## Plasmodium berghei PBANKA_0915000, apical membrane antigen 1

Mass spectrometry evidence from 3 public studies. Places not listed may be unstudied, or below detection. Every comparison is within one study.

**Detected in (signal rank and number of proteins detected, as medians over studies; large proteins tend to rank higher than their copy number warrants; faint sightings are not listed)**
* schizonts — no. 43 of 1800 (1 study)
* salivary gland (Anopheles gambiae with Plasmodium berghei) — no. 1200 of 3000 (1 study)
* zygotes — no. 770 of 1200 (1 study)

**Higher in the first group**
* salivary glands of adult female Anopheles gambiae mosquitoes; Plasmodium berghei infection vs uninfected: quantified only in P. berghei infected (n=3)